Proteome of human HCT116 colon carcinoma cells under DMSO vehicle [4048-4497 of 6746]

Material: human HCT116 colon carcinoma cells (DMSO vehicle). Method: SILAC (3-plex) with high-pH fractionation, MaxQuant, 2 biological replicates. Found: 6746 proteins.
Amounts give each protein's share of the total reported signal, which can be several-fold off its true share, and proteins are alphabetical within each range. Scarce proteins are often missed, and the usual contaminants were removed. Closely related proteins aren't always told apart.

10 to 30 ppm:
gene name	protein name
CANT1	Soluble calcium-activated nucleotidase 1
CDC42EP4	Cdc42 effector protein 4
CDS2	Phosphatidate cytidylyltransferase 2
DHX34	Probable ATP-dependent RNA helicase DHX34
FUNDC2	FUN14 domain-containing protein 2
GRPEL2	GrpE protein homolog 2, mitochondrial
LRRC42	Leucine-rich repeat-containing protein 42
PSAP	
RHOF	Rho-related GTP-binding protein RhoF
SMYD5	Protein-lysine N-trimethyltransferase SMYD5
WBP4	WW domain-binding protein 4
YIPF4	Protein YIPF4
ZGPAT	Zinc finger CCCH-type with G patch domain-containing protein

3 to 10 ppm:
gene	protein name
ABCC2	ATP-binding cassette sub-family C member 2
ABHD16A	Phosphatidylserine lipase ABHD16A
ABI2	Abl interactor 2
ABR	Active breakpoint cluster region-related protein
ACAD11	Acyl-CoA dehydrogenase family member 11
ACBD5	Acyl-CoA-binding domain-containing protein 5
ACBD6	Acyl-CoA-binding domain-containing protein 6
ACTBL2	Beta-actin-like protein 2
ACTR6	Actin-related protein 6
AGO1	Protein argonaute-1
AKAP1	A-kinase anchor protein 1, mitochondrial
ANKLE2	Ankyrin repeat and LEM domain-containing protein 2
ANKRD40	Ankyrin repeat domain-containing protein 40
APOBEC3C	DNA dC->dU-editing enzyme APOBEC-3C
APOO	MICOS complex subunit
ARAP1	Arf-GAP with Rho-GAP domain, ANK repeat and PH domain-containing protein 1
ARHGAP10	Rho GTPase-activating protein 10
ARHGAP26	Rho GTPase-activating protein 26
ARHGAP27	Rho GTPase-activating protein 27
ARHGAP35	Rho GTPase-activating protein 35
ARMC8	Armadillo repeat-containing protein 8
ARRB1	Beta-arrestin-1
ASB6	Ankyrin repeat and SOCS box protein 6
ATG7	Ubiquitin-like modifier-activating enzyme ATG7
AUH	Methylglutaconyl-CoA hydratase, mitochondrial
AURKA	Aurora kinase A
BAD	Bcl2-associated agonist of cell death
BCKDK	Branched-chain alpha-ketoacid dehydrogenase kinase
BCL7C	B-cell CLL/lymphoma 7 protein family member C
BCL9L	B-cell CLL/lymphoma 9-like protein
BCR	Breakpoint cluster region protein
BLOC1S2	Biogenesis of lysosome-related organelles complex 1 subunit 2
BOLA1	BolA-like protein 1
BTG3	Protein BTG3
C12orf43	Protein CUSTOS
C12orf57	Protein C10
C1D	Nuclear nucleic acid-binding protein C1D
C2CD5	C2 domain-containing protein 5
CAAP1	Caspase activity and apoptosis inhibitor 1
CAMK2G	CAMK2G protein
CAMSAP3	Calmodulin-regulated spectrin-associated protein 3
CAPN7	Calpain-7
CARMIL2	Capping protein, Arp2/3 and myosin-I linker protein 2
CARNMT1	Carnosine N-methyltransferase
CAVIN3	Caveolae-associated protein 3
CBLL1	E3 ubiquitin-protein ligase Hakai
CBX4	E3 SUMO-protein ligase CBX4
CCDC134	Coiled-coil domain-containing protein 134
CCDC9	Coiled-coil domain-containing protein 9
CCDC93	Coiled-coil domain-containing protein 93
CCND1	G1/S-specific cyclin-D1
CCNL1	Cyclin-L1
CCNL2	Cyclin-L2
CD276	CD276 antigen
CD47	Leukocyte surface antigen CD47
CDC42BPG	Serine/threonine-protein kinase MRCK gamma
CDK2AP1	Cyclin-dependent kinase 2-associated protein 1
CDKAL1	Threonylcarbamoyladenosine tRNA methylthiotransferase
CDKN1A	Cyclin-dependent kinase inhibitor 1
CDKN2AIP	CDKN2A-interacting protein
CEP55	Centrosomal protein of 55 kDa
CETN3	Centrin-3
CGGBP1	CGG triplet repeat-binding protein 1
CHCHD1	Small ribosomal subunit protein mS37
CHCHD6	MICOS complex subunit MIC25
CHD1L	Chromodomain-helicase-DNA-binding protein 1-like
CHKA	Choline kinase alpha
CINP	Cyclin-dependent kinase 2-interacting protein
CIZ1	Cip1-interacting zinc finger protein
CLCN7	H(+)/Cl(-) exchange transporter 7
CLIP2	CAP-Gly domain-containing linker protein 2
CLK3	Dual specificity protein kinase CLK3
CMAS	N-acylneuraminate cytidylyltransferase
CMC1	COX assembly mitochondrial protein homolog
CNOT4	CCR4-NOT transcription complex subunit 4
COQ5	2-methoxy-6-polyprenyl-1,4-benzoquinol methylase, mitochondrial
COQ8A	Atypical kinase COQ8A, mitochondrial
CPA4	Carboxypeptidase A4
CPSF4	Cleavage and polyadenylation specificity factor subunit 4
CREB1	Cyclic AMP-responsive element-binding protein 1
CRIP1	Cysteine-rich protein 1
CRYBG1	Beta/gamma crystallin domain-containing protein 1
CTTNBP2NL	CTTNBP2 N-terminal-like protein
CUSTOS	Protein CUSTOS
CYP20A1	Cytochrome P450 20A1
DCHS2	Protocadherin-23
DCP1B	mRNA-decapping enzyme 1B
DDAH2	Putative hydrolase DDAH2
DFFB	DNA fragmentation factor subunit beta
DGCR8	Microprocessor complex subunit DGCR8
DHX32	Putative pre-mRNA-splicing factor ATP-dependent RNA helicase DHX32
DLGAP4	Disks large-associated protein 4
DMAP1	DNA methyltransferase 1-associated protein 1
DNAJC10	DnaJ homolog subfamily C member 10
DNAJC16	DnaJ (Hsp40) homolog, subfamily C, member 16, isoform CRA
DNAJC21	DnaJ homolog subfamily C member 21
DOCK1	Dedicator of cytokinesis protein 1
DPP7	Dipeptidyl peptidase 2
DPYSL5	Dihydropyrimidinase-related protein 5
DSN1	Kinetochore-associated protein DSN1 homolog
DUSP9	Dual specificity protein phosphatase 9
DVL1	Segment polarity protein dishevelled homolog DVL-1
DYNLT1	Dynein light chain Tctex-type 1
E2F4	Transcription factor E2F4
EAPP	E2F-associated phosphoprotein
EFNB1	Ephrin-B1
EI24	Etoposide-induced protein 2.4 homolog
EIF4EBP1	Eukaryotic translation initiation factor 4E-binding protein 1
EIF4ENIF1	Eukaryotic translation initiation factor 4E transporter
EIPR1	EARP and GARP complex-interacting protein 1
ELL	RNA polymerase II elongation factor ELL
ELMO2	Engulfment and cell motility protein 2
ELMO3	Engulfment and cell motility protein 3
ELP4	Elongator complex protein 4
ELP6	Elongator complex protein 6
EMC3	ER membrane protein complex subunit 3
EMC4	ER membrane protein complex subunit 4
ENOSF1	Mitochondrial enolase superfamily member 1
ENPP4	Bis(5'-adenosyl)-triphosphatase ENPP4
EPB41L5	Band 4.1-like protein 5
ERICH5	Glutamate-rich protein 5
ESRP2	Epithelial splicing regulatory protein 2
ETFDH	Electron transfer flavoprotein-ubiquinone oxidoreductase, mitochondrial
EXD2	Exonuclease 3'-5' domain-containing protein 2
EXOC3	Exocyst complex component 3
EYA3	Protein phosphatase EYA3
FADD	FAS-associated death domain protein
FAH	Fumarylacetoacetase
FAM114A2	Protein FAM114A2
FAM118B	Protein FAM118B
FAM120B	Constitutive coactivator of peroxisome proliferator-activated receptor gamma
FAM32A	Protein FAM32A
FBXL12	F-box/LRR-repeat protein 12
FBXO30	F-box only protein 30
FBXO38	F-box only protein 38
FBXW11	F-box/WD repeat-containing protein 11
FIBP	Acidic fibroblast growth factor intracellular-binding protein
FNBP1L	
FRA10AC1	Protein FRA10AC1
FRMD8	FERM domain-containing protein 8
FSD1	Fibronectin type III and SPRY domain-containing protein 1
FTSJ1	tRNA (cytidine(32)/guanosine(34)-2'-O)-methyltransferase
GALNS	N-acetylgalactosamine-6-sulfatase
GCA	Grancalcin
GDPD1	Lysophospholipase D GDPD1
GEMIN6	Gem-associated protein 6
GINS2	DNA replication complex GINS protein PSF2
GIT2	ARF GTPase-activating protein GIT2
GMPR	GMP reductase 1
GNAQ	Guanine nucleotide-binding protein G(q) subunit alpha
GPALPP1	GPALPP motifs-containing protein 1
GPAT4	Glycerol-3-phosphate acyltransferase 4
GPATCH8	G patch domain-containing protein 8
GSE1	Genetic suppressor element 1
GSTZ1	Maleylacetoacetate isomerase
GTF2H3	General transcription factor IIH subunit 3
GUSB	Beta-glucuronidase
HACD2	Very-long-chain (3R)-3-hydroxyacyl-CoA dehydratase 2
HAUS5	HAUS augmin-like complex subunit 5
HAUS8	HAUS augmin-like complex subunit 8
HDHD2	Haloacid dehalogenase-like hydrolase domain-containing protein 2
HIP1	Huntingtin-interacting protein 1
HMCES	Abasic site processing protein HMCES
HOOK2	Protein Hook homolog 2
HPS6	BLOC-2 complex member HPS6
HS2ST1	Heparan sulfate 2-O-sulfotransferase 1
IBA57	Iron-sulfur cluster assembly factor IBA57, mitochondrial
IER3IP1	Immediate early response 3-interacting protein 1
IFRD2	Interferon-related developmental regulator 2
INIP	SOSS complex subunit C
INPP1	Inositol polyphosphate 1-phosphatase
IQGAP3	Ras GTPase-activating-like protein IQGAP3
ISCU	Iron-sulfur cluster assembly enzyme ISCU
ITPK1	Inositol-tetrakisphosphate 1-kinase
IVNS1ABP	Influenza virus NS1A-binding protein
JAGN1	Protein jagunal homolog 1
JUND	Transcription factor JunD
KAT8	Histone acetyltransferase KAT8
KCTD5	BTB/POZ domain-containing protein KCTD5
KHDRBS3	KH domain-containing, RNA-binding, signal transduction-associated protein 3
KIDINS220	Kinase D-interacting substrate of 220 kDa
KIF13B	Kinesin-like protein KIF13B
KIF1C	Kinesin-like protein KIF1C
KLF16	Krueppel-like factor 16
KNL1	Outer kinetochore KNL1 complex subunit KNL1
KTI12	Protein KTI12 homolog
LCLAT1	Lysocardiolipin acyltransferase 1
LCMT1	Leucine carboxyl methyltransferase 1
LHPP	Phospholysine phosphohistidine inorganic pyrophosphate phosphatase
LIG4	DNA ligase 4
LIMS1	LIM and senescent cell antigen-like-containing domain protein 1
LNPK	Endoplasmic reticulum junction formation protein lunapark
LPCAT3	Lysophospholipid acyltransferase 5
LRCH4	Leucine-rich repeat and calponin homology domain-containing protein 4
LRRC41	Leucine-rich repeat-containing protein 41
LRRC8E	Volume-regulated anion channel subunit LRRC8E
LSM7	U6 snRNA-associated Sm-like protein LSm7
LYRM4	LYR motif-containing protein 4
M0QYT0	RRM domain-containing protein
MAFG	Transcription factor MafG
MAN1A2	Mannosyl-oligosaccharide 1,2-alpha-mannosidase IB
MAPK3	Mitogen-activated protein kinase
MARCHF5	E3 ubiquitin-protein ligase MARCHF5
MCFD2	Multiple coagulation factor deficiency protein 2
MEAF6	Chromatin modification-related protein MEAF6
MECP2	Methyl-CpG-binding protein 2
MED29	Mediator of RNA polymerase II transcription subunit 29
MIA2	Melanoma inhibitory activity protein 2
MICAL1	[F-actin]-monooxygenase MICAL1
MICB	MHC class I polypeptide-related sequence B
MICOS13	MICOS complex subunit MIC13
MINK1	Misshapen-like kinase 1
MINPP1	Multiple inositol polyphosphate phosphatase 1
MKKS	Alternative protein MKKS
MLLT1	Protein ENL
MLST8	Target of rapamycin complex subunit LST8
MMP15	Matrix metalloproteinase-15
MND1	Meiotic nuclear division protein 1 homolog
MRM1	rRNA methyltransferase 1, mitochondrial
MRPL33	Large ribosomal subunit protein bL33m
MRPL35	Large ribosomal subunit protein bL35m
MRPL52	Large ribosomal subunit protein mL52
MT-ND1	NADH-ubiquinone oxidoreductase chain 1
MTARC1	Mitochondrial amidoxime-reducing component 1
MTCH1	Mitochondrial carrier homolog 1
MTF2	Metal-response element-binding transcription factor 2
MTMR1	Phosphatidylinositol-3-phosphate phosphatase MTMR1
MVB12A	Multivesicular body subunit 12A
MYCBP2	E3 ubiquitin-protein ligase MYCBP2
MYLK	Myosin light chain kinase, smooth muscle
N4BP1	NEDD4-binding protein 1
NADK2	NAD kinase 2, mitochondrial
NAF1	H/ACA ribonucleoprotein complex non-core subunit NAF1
NBEAL2	Neurobeachin-like protein 2
NDE1	Nuclear distribution protein nudE homolog 1
NDUFA11	NADH dehydrogenase [ubiquinone] 1 alpha subcomplex subunit 11
NDUFA3	NADH dehydrogenase (Ubiquinone) 1 alpha subcomplex, 3, 9kDa, isoform CRA
NEDD1	Protein NEDD1
NFATC2IP	NFATC2-interacting protein
NFYC	Nuclear transcription factor Y subunit gamma
NGRN	Neugrin
NHSL3	NHS-like protein 3
NISCH	Nischarin
NKAP	NF-kappa-B-activating protein
NKTR	NK-tumor recognition protein
NME7	Nucleoside diphosphate kinase 7
NMRAL1	NmrA-like family domain-containing protein 1
NR2F2	COUP transcription factor 2
NSD3	Histone-lysine N-methyltransferase NSD3
NUB1	NEDD8 ultimate buster 1
NUMB	Protein numb homolog
NUP42	Nucleoporin NUP42
OARD1	O-acyl-ADP-ribose deacylase 1
OGFOD3	2-oxoglutarate and iron-dependent oxygenase domain-containing protein 3
OSTC	Oligosaccharyltransferase complex subunit OSTC
OVCA2	Esterase OVCA2
PACS1	Phosphofurin acidic cluster sorting protein 1
PAK1	Serine/threonine-protein kinase PAK 1
PAM	Peptidyl-glycine alpha-amidating monooxygenase
PARD6B	Partitioning defective 6 homolog beta
PARG	Poly(ADP-ribose) glycohydrolase
PARS2	Probable proline--tRNA ligase, mitochondrial
PASK	PAS domain-containing serine/threonine-protein kinase
PCCA	Propionyl-CoA carboxylase alpha chain, mitochondrial
PCCB	Propionyl-CoA carboxylase beta chain, mitochondrial
PCF11	Pre-mRNA cleavage complex 2 protein Pcf11
PCYOX1L	Prenylcysteine oxidase 1-like
PEX5	Peroxisomal targeting signal 1 receptor
PHKB	Phosphorylase b kinase regulatory subunit beta
PKMYT1	Membrane-associated tyrosine- and threonine-specific cdc2-inhibitory kinase
PLBD2	Putative phospholipase B-like 2
PLCD3	1-phosphatidylinositol 4,5-bisphosphate phosphodiesterase delta-3
PLEKHF2	Pleckstrin homology domain-containing family F member 2
POLD2	
POLD2	DNA polymerase delta subunit 2
POLE2	DNA polymerase epsilon subunit 2
POLR2K	DNA-directed RNA polymerases I, II, and III subunit RPABC4
POLR3D	DNA-directed RNA polymerase III subunit RPC4
POP4	Ribonuclease P protein subunit p29
PPM1B	Protein phosphatase 1B
PPOX	Protoporphyrinogen oxidase
PRKRIP1	PRKR-interacting protein 1
PRNP	Major prion protein
PROSER2	Proline and serine-rich protein 2
PRPF18	Pre-mRNA-splicing factor 18
PSMC3IP	Homologous-pairing protein 2 homolog
PSMG4	Proteasome assembly chaperone 4
PSTPIP2	Proline-serine-threonine phosphatase-interacting protein 2
PTDSS2	Phosphatidylserine synthase 2
PTRHD1	Putative peptidyl-tRNA hydrolase PTRHD1
QKI	Protein quaking
QSER1	Glutamine and serine-rich protein 1
RAB11FIP5	Rab11 family-interacting protein 5
RABEPK	Rab9 effector protein with kelch motifs
RAD51C	DNA repair protein RAD51 homolog 3
RAD54B	DNA repair and recombination protein RAD54B
RALGAPB	Ral GTPase-activating protein subunit beta
RAPGEF6	Rap guanine nucleotide exchange factor 6
RASA1	Ras GTPase-activating protein 1
RASAL2	Ras GTPase-activating protein nGAP
RAVER2	Ribonucleoprotein PTB-binding 2
RBFA	Putative ribosome-binding factor A, mitochondrial
RBMX2	RNA-binding motif protein, X-linked 2
RBPMS	HCG2043421, isoform CRA_c
RFK	Riboflavin kinase
RHOC	Rho-related GTP-binding protein RhoC
RHOT2	Mitochondrial Rho GTPase 2
RHPN2	Rhophilin-2
RIN3	Ras and Rab interactor 3
RIPK2	Receptor-interacting serine/threonine-protein kinase 2
RMND5A	E3 ubiquitin-protein transferase RMND5A
RNASEH2A	Ribonuclease H2 subunit A
RNF213	E3 ubiquitin-protein ligase RNF213
RPAP2	Putative RNA polymerase II subunit B1 CTD phosphatase RPAP2
RPP14	Ribonuclease P protein subunit p14
RRAGA	Ras-related GTP-binding protein A
RRAGC	Ras-related GTP-binding protein C
RSRC1	Serine/Arginine-related protein 53
SCAF1	Splicing factor, arginine/serine-rich 19
SCFD2	Sec1 family domain-containing protein 2
SDE2	Splicing regulator SDE2
SDHAF2	Succinate dehydrogenase assembly factor 2, mitochondrial
SELENOS	Selenoprotein S
SERPINE2	Glia-derived nexin
SFMBT1	Scm-like with four MBT domains protein 1
SFXN4	Sideroflexin-4
SGTB	Small glutamine-rich tetratricopeptide repeat-containing protein beta
SIL1	Nucleotide exchange factor SIL1
SIRT6	NAD-dependent protein deacylase sirtuin-6
SKA3	Spindle and kinetochore-associated protein 3
SLC12A7	Solute carrier family 12 member 7
SLC20A2	Sodium-dependent phosphate transporter 2
SLC25A15	Mitochondrial ornithine transporter 1
SLC25A19	Mitochondrial thiamine pyrophosphate carrier
SLC35F2	Solute carrier family 35 member F2
SLC38A10	Solute carrier family 38 member 10
SLC38A5	Sodium-coupled neutral amino acid transporter 5
SLC4A2	Anion exchange protein 2
SLC6A8	Sodium- and chloride-dependent creatine transporter 1
SMC5	Structural maintenance of chromosomes protein 5
SMURF2	E3 ubiquitin-protein ligase SMURF2
SMYD3	Histone-lysine N-methyltransferase SMYD3
SNX8	Sorting nexin-8
SP1	Transcription factor Sp1
SPC25	Kinetochore protein Spc25
SPG21	Maspardin
SPINDOC	Spindlin interactor and repressor of chromatin-binding protein
SPRY4	Protein sprouty homolog 4
SPRYD4	SPRY domain-containing protein 4
SRGAP2	SLIT-ROBO Rho GTPase-activating protein 2
SRR	Serine racemase
STAU2	
STAU2	Double-stranded RNA-binding protein Staufen homolog 2
STIM1	Stromal interaction molecule 1
STK26	Serine/threonine-protein kinase 26
STK38	Serine/threonine-protein kinase 38
STK4	Serine/threonine-protein kinase 4
STX3	Syntaxin-3
STX8	Syntaxin-8
STXBP3	Syntaxin-binding protein 3
STXBP4	Syntaxin-binding protein 4
SUDS3	Sin3 histone deacetylase corepressor complex component SDS3
SUOX	Sulfite oxidase, mitochondrial
SYNRG	Synergin gamma
SYT1	Synaptotagmin I, isoform CRA
TAF1	Transcription initiation factor TFIID subunit 1
TAF10	Transcription initiation factor TFIID subunit 10
TAF4	Transcription initiation factor TFIID subunit 4
TAF8	Transcription initiation factor TFIID subunit 8
TAMM41	Phosphatidate cytidylyltransferase, mitochondrial
TANC1	Protein TANC1
TAOK2	Serine/threonine-protein kinase TAO2
TARS2	Threonine--tRNA ligase, mitochondrial
TBC1D24	TBC1 domain family member 24
TBC1D5	TBC1 domain family member 5
TCEAL4	Transcription elongation factor A protein-like 4
TCF7L2	Transcription factor 7-like 2
TEX264	Testis-expressed protein 264
TFDP1	Transcription factor Dp-1
TGS1	Trimethylguanosine synthase
TJAP1	Tight junction-associated protein 1
TMED8	Protein TMED8
TMEM161A	Transmembrane protein 161A
TMEM237	Transmembrane protein 237
TMEM263	Transmembrane protein 263
TMF1	TATA element modulatory factor
TMX3	Protein disulfide-isomerase TMX3
TMX4	Thioredoxin-related transmembrane protein 4
TNIK	TRAF2 and NCK-interacting protein kinase
TOMM6	Mitochondrial import receptor subunit TOM6 homolog
TP53BP2	Apoptosis-stimulating of p53 protein 2
TP53I3	Quinone oxidoreductase PIG3
TRADD	Tumor necrosis factor receptor type 1-associated DEATH domain protein
TRAF2	TNF receptor-associated factor 2
TRIM21	E3 ubiquitin-protein ligase TRIM21
TRIO	Triple functional domain protein
TRMT61A	tRNA (adenine(58)-N(1))-methyltransferase catalytic subunit TRMT61A
TRUB2	Pseudouridylate synthase TRUB2, mitochondrial
TSPO	Putative peripheral benzodiazepine receptor-related protein
TTC7B	Tetratricopeptide repeat protein 7B
TTC9C	Tetratricopeptide repeat protein 9C
TUT7	Terminal uridylyltransferase 7
TWNK	Twinkle mtDNA helicase
UCKL1	Uridine-cytidine kinase-like 1
UNC93B1	Protein unc-93 homolog B1
UNK	RING finger protein unkempt homolog
UQCC1	Ubiquinol-cytochrome c reductase complex assembly factor 1
UQCC2	Ubiquinol-cytochrome-c reductase complex assembly factor 2
USE1	Vesicle transport protein USE1
USP22	Ubiquitin carboxyl-terminal hydrolase 22
USP24	Ubiquitin carboxyl-terminal hydrolase 24
USP34	Ubiquitin carboxyl-terminal hydrolase 34
USP47	Ubiquitin carboxyl-terminal hydrolase 47
UXT	Protein UXT
VIPAS39	Spermatogenesis-defective protein 39 homolog
VPS37B	Vacuolar protein sorting-associated protein 37B
VPS52	Vacuolar protein sorting-associated protein 52 homolog
VPS53	Vacuolar protein sorting-associated protein 53 homolog
WASL	Actin nucleation-promoting factor WASL
WDFY1	WD repeat and FYVE domain-containing protein 1
YIPF5	Protein YIPF5
ZBTB21	Zinc finger and BTB domain-containing protein 21
ZC3H8	Zinc finger CCCH domain-containing protein 8
ZDHHC13	Palmitoyltransferase ZDHHC13
ZDHHC5	Palmitoyltransferase ZDHHC5
ZER1	Protein zer-1 homolog
ZFP36L1	mRNA decay activator protein ZFP36L1
ZFP91	E3 ubiquitin-protein ligase ZFP91
ZFPL1	Zinc finger protein-like 1
ZFYVE21	Zinc finger FYVE domain-containing protein 21
ZKSCAN1	Zinc finger protein with KRAB and SCAN domains 1
ZMIZ2	Zinc finger MIZ domain-containing protein 2
ZNF384	Zinc finger protein 384
ZNF574	Zinc finger protein 574
ZNF592	Zinc finger protein 592
ZNF629	Zinc finger protein 629
ZNFX1	NFX1-type zinc finger-containing protein 1